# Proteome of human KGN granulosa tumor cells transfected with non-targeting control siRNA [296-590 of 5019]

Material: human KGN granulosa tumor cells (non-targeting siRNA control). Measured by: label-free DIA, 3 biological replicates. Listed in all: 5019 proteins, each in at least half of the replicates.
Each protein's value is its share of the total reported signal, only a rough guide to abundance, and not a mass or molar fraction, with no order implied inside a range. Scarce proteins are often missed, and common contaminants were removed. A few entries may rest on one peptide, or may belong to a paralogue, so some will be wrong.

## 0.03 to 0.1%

| Gene name | Accession | Name |
| --- | --- | --- |
| AARS1 | P49588 | Alanine--tRNA ligase, cytoplasmic |
| ACAT2 | Q9BWD1 | Acetyl-CoA acetyltransferase, cytosolic |
| ACTG1 | P63261 | Actin, cytoplasmic 2 |
| ACTR1A | P61163 | Alpha-centractin |
| ACTR3 | P61158 | Actin-related protein 3 |
| AHNAK2 | Q8IVF2 | Protein AHNAK2 |
| AKR1A1 | P14550 | Aldo-keto reductase family 1 member A1 |
| ALDH9A1 | P49189 | 4-trimethylaminobutyraldehyde dehydrogenase |
| ANP32A | P39687 | Acidic leucine-rich nuclear phosphoprotein 32 family member A |
| ANXA4 | P09525 | Annexin A4 |
| ANXA7 | P20073 | Annexin A7 |
| AP2A1 | O95782 | AP-2 complex subunit alpha-1 |
| AP2B1 | P63010 | AP-2 complex subunit beta |
| ARHGAP1 | Q07960 | Rho GTPase-activating protein 1 |
| ARL6IP5 | O75915 | PRA1 family protein 3 |
| ARPC2 | O15144 | Actin-related protein 2/3 complex subunit 2 |
| ARPC4 | P59998 | Actin-related protein 2/3 complex subunit 4 |
| ATL3 | Q6DD88 | Atlastin-3 |
| ATP1A1 | P05023 | Sodium/potassium-transporting ATPase subunit alpha-1 |
| ATP5IF1 | Q9UII2 | ATPase inhibitor, mitochondrial |
| ATP5MK | Q96IX5 | ATP synthase F(0) complex subunit k, mitochondrial |
| ATP5PD | O75947 | ATP synthase peripheral stalk subunit d, mitochondrial |
| ATP5PO | P48047 | ATP synthase peripheral stalk subunit OSCP, mitochondrial |
| BASP1 | P80723 | Brain acid soluble protein 1 |
| BCAP31 | P51572 | B-cell receptor-associated protein 31 |
| BCAT1 | P54687 | Branched-chain-amino-acid aminotransferase, cytosolic |
| C1QBP | Q07021 | Complement component 1 Q subcomponent-binding protein, mitochondrial |
| CAPN2 | P17655 | Calpain-2 catalytic subunit |
| CAPNS1 | P04632 | Calpain small subunit 1 |
| CAPZA2 | P47755 | F-actin-capping protein subunit alpha-2 |
| CAST | P20810 | Calpastatin |
| CAVIN1 | Q6NZI2 | Caveolae-associated protein 1 |
| CCT2 | P78371 | T-complex protein 1 subunit beta |
| CCT6A | P40227 | T-complex protein 1 subunit zeta |
| CCT7 | Q99832 | T-complex protein 1 subunit eta |
| CD151 | P48509 | CD151 antigen |
| CD82 | P27701 | CD82 antigen |
| CLTA | P09496 | Clathrin light chain A |
| COMT | P21964 | Catechol O-methyltransferase |
| COPB1 | P53618 | Coatomer subunit beta |
| COTL1 | Q14019 | Coactosin-like protein |
| COX4I1 | P13073 | Cytochrome c oxidase subunit 4 isoform 1, mitochondrial |
| COX5A | P20674 | Cytochrome c oxidase subunit 5A, mitochondrial |
| COX5B | P10606 | Cytochrome c oxidase subunit 5B, mitochondrial |
| CRYAB | P02511 | Alpha-crystallin B chain |
| CTSL | P07711 | Procathepsin L |
| CTTN | Q14247 | Src substrate cortactin |
| CUTA | O60888 | Protein CutA |
| CYB5B | O43169 | Cytochrome b5 type B |
| DAD1 | P61803 | Dolichyl-diphosphooligosaccharide--protein glycosyltransferase subunit DAD1 |
| DBNL | Q9UJU6 | Drebrin-like protein |
| DDX39B | Q13838 | Spliceosome RNA helicase DDX39B |
| DDX3X | O00571 | ATP-dependent RNA helicase DDX3X |
| DEK | P35659 | Protein DEK |
| DLST | P36957 | Dihydrolipoyllysine-residue succinyltransferase component of 2-oxoglutarate dehydrogenase complex, mitochondrial |
| DSTN | P60981 | Destrin |
| DTYMK | P23919 | Thymidylate kinase |
| DYNC1H1 | Q14204 | Cytoplasmic dynein 1 heavy chain 1 |
| ECE1 | P42892 | Endothelin-converting enzyme 1 |
| EHD2 | Q9NZN4 | EH domain-containing protein 2 |
| EIF4A1 | P60842 | Eukaryotic initiation factor 4A-I |
| EPDR1 | Q9UM22 | Mammalian ependymin-related protein 1 |
| EPHX1 | P07099 | Epoxide hydrolase 1 |
| ERP29 | P30040 | Endoplasmic reticulum resident protein 29 |
| FDPS | P14324 | Farnesyl pyrophosphate synthase |
| FH | P07954 | Fumarate hydratase, mitochondrial |
| FKBP2 | P26885 | Peptidyl-prolyl cis-trans isomerase FKBP2 |
| FKBP9 | O95302 | Peptidyl-prolyl cis-trans isomerase FKBP9 |
| FLNC | Q14315 | Filamin-C |
| FN1 | P02751 | Fibronectin |
| FSCN1 | Q16658 | Fascin |
| GBE1 | Q04446 | 1,4-alpha-glucan-branching enzyme |
| GLO1 | Q04760 | Lactoylglutathione lyase |
| GLS | O94925 | Glutaminase kidney isoform, mitochondrial |
| GNAI2 | P04899 | Guanine nucleotide-binding protein G(i) subunit alpha-2 |
| GNB3 | P16520 | Guanine nucleotide-binding protein G(I)/G(S)/G(T) subunit beta-3 |
| GOT2 | P00505 | Aspartate aminotransferase, mitochondrial |
| GSS | P48637 | Glutathione synthetase |
| GSTO1 | P78417 | Glutathione S-transferase omega-1 |
| H2AX | P16104 | Histone H2AX |
| HDGF | P51858 | Hepatoma-derived growth factor |
| HK1 | P19367 | Hexokinase-1 |
| HLA-B | P01889 | HLA class I histocompatibility antigen, B alpha chain |
| HLA-C | P10321 | HLA class I histocompatibility antigen, C alpha chain |
| HMGN2 | P05204 | Non-histone chromosomal protein HMG-17 |
| HNRNPA3 | P51991 | Heterogeneous nuclear ribonucleoprotein A3 |
| HNRNPM | P52272 | Heterogeneous nuclear ribonucleoprotein M |
| HSPA1A | P0DMV8 | Heat shock 70 kDa protein 1A |
| IARS1 | P41252 | Isoleucine--tRNA ligase, cytoplasmic |
| ILF2 | Q12905 | Interleukin enhancer-binding factor 2 |
| IPO5 | O00410 | Importin-5 |
| ITGA3 | P26006 | Integrin alpha-3 |
| ITGA5 | P08648 | Integrin alpha-5 |
| KANK2 | Q63ZY3 | KN motif and ankyrin repeat domain-containing protein 2 |
| KPNB1 | Q14974 | Importin subunit beta-1 |
| KRT18 | P05783 | Keratin, type I cytoskeletal 18 |
| LIMA1 | Q9UHB6 | LIM domain and actin-binding protein 1 |
| MANF | P55145 | Mesencephalic astrocyte-derived neurotrophic factor |
| MAP1B | P46821 | Microtubule-associated protein 1B |
| MAP1LC3B2 | A6NCE7 | Microtubule-associated protein 1 light chain 3 beta 2 |
| MAT2A | P31153 | S-adenosylmethionine synthase isoform type-2 |
| MT-CO2 | P00403 | Cytochrome c oxidase subunit 2 |
| MTHFD1L | Q6UB35 | Monofunctional C1-tetrahydrofolate synthase, mitochondrial |
| MX1 | P20591 | Interferon-induced GTP-binding protein Mx1 |
| MXRA7 | P84157 | Matrix-remodeling-associated protein 7 |
| MYOF | Q9NZM1 | Myoferlin |
| NAP1L1 | P55209 | Nucleosome assembly protein 1-like 1 |
| NARS1 | O43776 | Asparagine--tRNA ligase, cytoplasmic |
| NDUFA13 | Q9P0J0 | NADH dehydrogenase [ubiquinone] 1 alpha subcomplex subunit 13 |
| NIBAN2 | Q96TA1 | Protein Niban 2 |
| NONO | Q15233 | Non-POU domain-containing octamer-binding protein |
| NPEPPS | P55786 | Puromycin-sensitive aminopeptidase |
| NUCKS1 | Q9H1E3 | Nuclear ubiquitous casein and cyclin-dependent kinase substrate 1 |
| NUTF2 | P61970 | Nuclear transport factor 2 |
| P4HA1 | P13674 | Prolyl 4-hydroxylase subunit alpha-1 |
| PABPC1 | P11940 | Polyadenylate-binding protein 1 |
| PALLD | Q8WX93 | Palladin |
| PARVA | Q9NVD7 | Alpha-parvin |
| PCBP3 | P57721 | Poly(rC)-binding protein 3 |
| PDLIM1 | O00151 | PDZ and LIM domain protein 1 |
| PDLIM5 | Q96HC4 | PDZ and LIM domain protein 5 |
| PDLIM7 | Q9NR12 | PDZ and LIM domain protein 7 |
| PEA15 | Q15121 | Astrocytic phosphoprotein PEA-15 |
| PFN2 | P35080 | Profilin-2 |
| PGD | P52209 | 6-phosphogluconate dehydrogenase, decarboxylating |
| PGLS | O95336 | 6-phosphogluconolactonase |
| PGM1 | P36871 | Phosphoglucomutase-1 |
| PHB1 | P35232 | Prohibitin 1 |
| PHB2 | Q99623 | Prohibitin-2 |
| PHGDH | O43175 | D-3-phosphoglycerate dehydrogenase |
| PPA1 | Q15181 | Inorganic pyrophosphatase |
| PPP1CB | P62140 | Serine/threonine-protein phosphatase PP1-beta catalytic subunit |
| PPP2CA | P67775 | Serine/threonine-protein phosphatase 2A catalytic subunit alpha isoform |
| PPP2R1A | P30153 | Serine/threonine-protein phosphatase 2A 65 kDa regulatory subunit A alpha isoform |
| PRDX2 | P32119 | Peroxiredoxin-2 |
| PRKAR1A | P10644 | cAMP-dependent protein kinase type I-alpha regulatory subunit |
| PSAT1 | Q9Y617 | Phosphoserine aminotransferase |
| PSMA1 | P25786 | Proteasome subunit alpha type-1 |
| PSMA5 | P28066 | Proteasome subunit alpha type-5 |
| PSMA6 | P60900 | Proteasome subunit alpha type-6 |
| PSMA7 | O14818 | Proteasome subunit alpha type-7 |
| PSMB1 | P20618 | Proteasome subunit beta type-1 |
| PSMB4 | P28070 | Proteasome subunit beta type-4 |
| PSMD7 | P51665 | 26S proteasome non-ATPase regulatory subunit 7 |
| PSME1 | Q06323 | Proteasome activator complex subunit 1 |
| PTBP1 | P26599 | Polypyrimidine tract-binding protein 1 |
| PTGES3 | Q15185 | Prostaglandin E synthase 3 |
| PTMA | P06454 | Prothymosin alpha |
| PTMS | P20962 | Parathymosin |
| PYGB | P11216 | Glycogen phosphorylase, brain form |
| RAB10 | P61026 | Ras-related protein Rab-10 |
| RAB11B | Q15907 | Ras-related protein Rab-11B |
| RAB11FIP5 | Q9BXF6 | Rab11 family-interacting protein 5 |
| RAB2A | P61019 | Ras-related protein Rab-2A |
| REEP5 | Q00765 | Receptor expression-enhancing protein 5 |
| RHOA | P61586 | Transforming protein RhoA |
| RPL10 | P27635 | Large ribosomal subunit protein uL16 |
| RPL13 | P26373 | Large ribosomal subunit protein eL13 |
| RPL13A | P40429 | Large ribosomal subunit protein uL13 |
| RPL18A | Q02543 | Large ribosomal subunit protein eL20 |
| RPL21 | P46778 | Large ribosomal subunit protein eL21 |
| RPL22 | P35268 | Large ribosomal subunit protein eL22 |
| RPL24 | P83731 | Large ribosomal subunit protein eL24 |
| RPL28 | P46779 | Large ribosomal subunit protein eL28 |
| RPL3 | P39023 | Large ribosomal subunit protein uL3 |
| RPL36 | Q9Y3U8 | Large ribosomal subunit protein eL36 |
| RPL38 | P63173 | Large ribosomal subunit protein eL38 |
| RPL9 | P32969 | Large ribosomal subunit protein uL6 |
| RPN1 | P04843 | Dolichyl-diphosphooligosaccharide--protein glycosyltransferase subunit 1 |
| RPN2 | P04844 | Dolichyl-diphosphooligosaccharide--protein glycosyltransferase subunit 2 |
| RPS17 | P08708 | Small ribosomal subunit protein eS17 |
| RPS21 | P63220 | Small ribosomal subunit protein eS21 |
| RPS27L | Q71UM5 | Ribosomal protein eS27-like |
| RPS7 | P62081 | Small ribosomal subunit protein eS7 |
| RRBP1 | Q9P2E9 | Ribosome-binding protein 1 |
| RTN3 | O95197 | Reticulon-3 |
| S100A13 | Q99584 | Protein S100-A13 |
| SARS1 | P49591 | Serine--tRNA ligase, cytoplasmic |
| SCARB2 | Q14108 | Lysosome membrane protein 2 |
| SCP2 | P22307 | Sterol carrier protein 2 |
| SCRN1 | Q12765 | Secernin-1 |
| SEC23A | Q15436 | Protein transport protein Sec23A |
| SEC61B | P60468 | Protein transport protein Sec61 subunit beta |
| SEPTIN7 | Q16181 | Septin-7 |
| SET | Q01105 | Protein SET |
| SF3B3 | Q15393 | Splicing factor 3B subunit 3 |
| SFPQ | P23246 | Splicing factor, proline- and glutamine-rich |
| SH3BGRL | O75368 | Adapter SH3BGRL |
| SHMT2 | P34897 | Serine hydroxymethyltransferase, mitochondrial |
| SND1 | Q7KZF4 | Staphylococcal nuclease domain-containing protein 1 |
| SNX3 | O60493 | Sorting nexin-3 |
| SPARC | P09486 | SPARC |
| SRP14 | P37108 | Signal recognition particle 14 kDa protein |
| SRSF1 | Q07955 | Serine/arginine-rich splicing factor 1 |
| SRSF2 | Q01130 | Serine/arginine-rich splicing factor 2 |
| SRSF3 | P84103 | Serine/arginine-rich splicing factor 3 |
| SRSF7 | Q16629 | Serine/arginine-rich splicing factor 7 |
| SSBP1 | Q04837 | Single-stranded DNA-binding protein, mitochondrial |
| ST13 | P50502 | Hsc70-interacting protein |
| STAT1 | P42224 | Signal transducer and activator of transcription 1-alpha/beta |
| STIP1 | P31948 | Stress-induced-phosphoprotein 1 |
| STMN1 | P16949 | Stathmin |
| SUB1 | P53999 | Activated RNA polymerase II transcriptional coactivator p15 |
| SUMO2 | P61956 | Small ubiquitin-related modifier 2 |
| TALDO1 | P37837 | Transaldolase |
| TGM2 | P21980 | Protein-glutamine gamma-glutamyltransferase 2 |
| TMED9 | Q9BVK6 | Transmembrane emp24 domain-containing protein 9 |
| TUBA4B | Q9H853 | Tubulin-like protein alpha-4B |
| TUFM | P49411 | Elongation factor Tu, mitochondrial |
| TXNDC5 | Q8NBS9 | Thioredoxin domain-containing protein 5 |
| UBE2L3 | P68036 | Ubiquitin-conjugating enzyme E2 L3 |
| UBE2N | P61088 | Ubiquitin-conjugating enzyme E2 N |
| UFM1 | P61960 | Ubiquitin-fold modifier 1 |
| UPF1 | Q92900 | Regulator of nonsense transcripts 1 |
| VASP | P50552 | Vasodilator-stimulated phosphoprotein |
| VCP | P55072 | Transitional endoplasmic reticulum ATPase |
| VDAC3 | Q9Y277 | Non-selective voltage-gated ion channel VDAC3 |
| VPS35 | Q96QK1 | Vacuolar protein sorting-associated protein 35 |
| XRCC5 | P13010 | X-ray repair cross-complementing protein 5 |
| XRCC6 | P12956 | X-ray repair cross-complementing protein 6 |
| YARS1 | P54577 | Tyrosine--tRNA ligase, cytoplasmic |

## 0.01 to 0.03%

| Gene name | Accession | Name |
| --- | --- | --- |
| ALDH3A2 | P51648 | Aldehyde dehydrogenase family 3 member A2 |
| ANXA3 | P12429 | Annexin A3 |
| APEX1 | P27695 | DNA repair nuclease/redox regulator APEX1 |
| ARCN1 | P48444 | Coatomer subunit delta |
| ARL8B | Q9NVJ2 | ADP-ribosylation factor-like protein 8B |
| ATIC | P31939 | Bifunctional purine biosynthesis protein ATIC |
| ATOX1 | O00244 | Copper transport protein ATOX1 |
| ATP5F1D | P30049 | ATP synthase F(1) complex subunit delta, mitochondrial |
| CACYBP | Q9HB71 | Calcyclin-binding protein |
| CAND1 | Q86VP6 | Cullin-associated NEDD8-dissociated protein 1 |
| CCT5 | P48643 | T-complex protein 1 subunit epsilon |
| COL3A1 | P02461 | Collagen alpha-1(III) chain |
| COX6C | P09669 | Cytochrome c oxidase subunit 6C |
| DDTL | A6NHG4 | D-dopachrome decarboxylase-like protein |
| DDX21 | Q9NR30 | Nucleolar RNA helicase 2 |
| ECH1 | Q13011 | Delta(3,5)-Delta(2,4)-dienoyl-CoA isomerase, mitochondrial |
| EIF4H | Q15056 | Eukaryotic translation initiation factor 4H |
| ENAH | Q8N8S7 | Protein enabled homolog |
| ESYT1 | Q9BSJ8 | Extended synaptotagmin-1 |
| EWSR1 | Q01844 | RNA-binding protein EWS |
| FAM114A1 | Q8IWE2 | Protein NOXP20 |
| FERMT2 | Q96AC1 | Fermitin family homolog 2 |
| FTL | P02792 | Ferritin light chain |
| G3BP1 | Q13283 | Ras GTPase-activating protein-binding protein 1 |
| GNB2 | P62879 | Guanine nucleotide-binding protein G(I)/G(S)/G(T) subunit beta-2 |
| GSTK1 | Q9Y2Q3 | Glutathione S-transferase kappa 1 |
| HADHB | P55084 | Trifunctional enzyme subunit beta, mitochondrial |
| HMGB2 | P26583 | High mobility group protein B2 |
| HMGN1 | P05114 | Non-histone chromosomal protein HMG-14 |
| HYOU1 | Q9Y4L1 | Hypoxia up-regulated protein 1 |
| IGFBP7 | Q16270 | Insulin-like growth factor-binding protein 7 |
| ILF3 | Q12906 | Interleukin enhancer-binding factor 3 |
| KHSRP | Q92945 | Far upstream element-binding protein 2 |
| LGALS3 | P17931 | Galectin-3 |
| MACROH2A1 | O75367 | Core histone macro-H2A.1 |
| MAPK1IP1L | Q8NDC0 | MAPK-interacting and spindle-stabilizing protein-like |
| MAPRE1 | Q15691 | Microtubule-associated protein RP/EB family member 1 |
| NAGK | Q9UJ70 | N-acetyl-D-glucosamine kinase |
| OSTC | Q9NRP0 | Oligosaccharyltransferase complex subunit OSTC |
| P4HA2 | O15460 | Prolyl 4-hydroxylase subunit alpha-2 |
| PA2G4 | Q9UQ80 | Proliferation-associated protein 2G4 |
| PCK2 | Q16822 | Phosphoenolpyruvate carboxykinase [GTP], mitochondrial |
| PGRMC1 | O00264 | Membrane-associated progesterone receptor component 1 |
| PGRMC2 | O15173 | Membrane-associated progesterone receptor component 2 |
| PODXL | O00592 | Podocalyxin |
| PPIC | P45877 | Peptidyl-prolyl cis-trans isomerase C |
| PSMA3 | P25788 | Proteasome subunit alpha type-3 |
| PSPH | P78330 | Phosphoserine phosphatase |
| PTGIS | Q16647 | Prostacyclin synthase |
| RAB14 | P61106 | Ras-related protein Rab-14 |
| RAB5C | P51148 | Ras-related protein Rab-5C |
| RAD23B | P54727 | UV excision repair protein RAD23 homolog B |
| RANBP1 | P43487 | Ran-specific GTPase-activating protein |
| RPL32 | P62910 | Large ribosomal subunit protein eL32 |
| RPL35 | P42766 | Large ribosomal subunit protein uL29 |
| RPL36A | P83881 | Large ribosomal subunit protein eL42 |
| RPS24 | P62847 | Small ribosomal subunit protein eS24 |
| RPS27 | P42677 | Small ribosomal subunit protein eS27 |
| S100A3 | P33764 | Protein S100-A3 |
| SAP18 | O00422 | Histone deacetylase complex subunit SAP18 |
| SDHA | P31040 | Succinate dehydrogenase [ubiquinone] flavoprotein subunit, mitochondrial |
| SERBP1 | Q8NC51 | SERPINE1 mRNA-binding protein 1 |
| SRI | P30626 | Sorcin |
| SRSF4 | Q08170 | Serine/arginine-rich splicing factor 4 |
| SSB | P05455 | Lupus La protein |
| SSR1 | P43307 | Translocon-associated protein subunit alpha |
| TBCA | O75347 | Tubulin-specific chaperone A |
| TCP1 | P17987 | T-complex protein 1 subunit alpha |
| THBS1 | P07996 | Thrombospondin-1 |
| TMED10 | P49755 | Transmembrane emp24 domain-containing protein 10 |
| TUBB2A | Q13885 | Tubulin beta-2A chain |
| UBE2V1 | Q13404 | Ubiquitin-conjugating enzyme E2 variant 1 |
| USP14 | P54578 | Ubiquitin carboxyl-terminal hydrolase 14 |
| VAMP3 | Q15836 | Vesicle-associated membrane protein 3 |